Title: Uterine extracellular vesicle proteins on day 13 versus day 10 of pregnancy in mares

Extracellular vesicles were purified from uterine lavage fluid of pregnant mares on day 13 and on day 10 after ovulation, and their proteins were compared by label-free mass spectrometry. During this interval the equine conceptus migrates through the uterus and must block luteolysis to maintain pregnancy, though the signal responsible is unknown. Vesicles in the lavage may come from the endometrium as well as from the conceptus.

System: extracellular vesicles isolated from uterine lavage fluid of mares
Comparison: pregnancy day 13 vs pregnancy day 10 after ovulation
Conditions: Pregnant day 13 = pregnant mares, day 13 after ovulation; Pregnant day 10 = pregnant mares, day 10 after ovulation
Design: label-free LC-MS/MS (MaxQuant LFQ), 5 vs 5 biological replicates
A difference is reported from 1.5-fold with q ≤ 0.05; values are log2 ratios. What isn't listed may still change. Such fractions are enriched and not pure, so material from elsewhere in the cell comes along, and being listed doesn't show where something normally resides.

Of 830 proteins compared, 13 were higher and 6 lower in “Pregnant day 13” than in “Pregnant day 10”.

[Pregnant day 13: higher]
Retinol-binding protein 4 (RBP4)  +5.0, 5/5 agree
copine-2 isoform X1 (XP_023492802.1)  +3.5, 5/5 agree
neprilysin isoform X1 (XP_023476917.1)  +1.4, 5/5 agree

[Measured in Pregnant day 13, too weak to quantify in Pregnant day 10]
fibroblast growth factor-binding protein 1 (XP_005608931.1)  5/5 replicates
lymphocyte antigen 6 complex locus protein G6c isoform X2 (XP_023480396.1)  5/5 replicates
polypeptide N-acetylgalactosaminyltransferase 4 (XP_005606558.1)  4/5 replicates
ectonucleotide pyrophosphatase/phosphodiesterase family member 2 isoform X10 (XP_003365671.1)  4/5 replicates
probable cation-transporting ATPase 13A3 isoform X3 (XP_023479289.1)  4/5 replicates
Chromogranin-A (CHGA)  4/5 replicates
solute carrier family 2, facilitated glucose transporter member 1 (NP_001157443.1)  5/5 replicates
angiotensin-converting enzyme isoform X2 (XP_001495639.4)  4/5 replicates
Metalloproteinase inhibitor 1 (TIMP1)  4/5 replicates
leucine-rich alpha-2-glycoprotein isoform X3 (XP_023500229.1)  4/5 replicates

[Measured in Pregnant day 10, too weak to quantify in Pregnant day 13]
prostate stem cell antigen (XP_001505066.1)  5/5 replicates
sodium- and chloride-dependent neutral and basic amino acid transporter B(0+) (XP_001488209.1)  4/5 replicates
FRAS1-related extracellular matrix protein 1 isoform X1 (XP_014590968.1)  5/5 replicates
podocan (XP_023485624.1)  5/5 replicates
beta-1,4 N-acetylgalactosaminyltransferase 2 (XP_023508455.1)  4/5 replicates
E3 ubiquitin-protein ligase TRAF7 isoform X5 (XP_023472349.1)  5/5 replicates

Retinol-binding protein 4 shows the largest rise, and several proteins, including TIMP1, angiotensin-converting enzyme, chromogranin-A and fibroblast growth factor-binding protein 1, were detected on day 13 but not on day 10. Much of this difference also appears between day 13 and day 10 of the cycle in non-pregnant mares. It therefore reflects the stage after ovulation as well as pregnancy.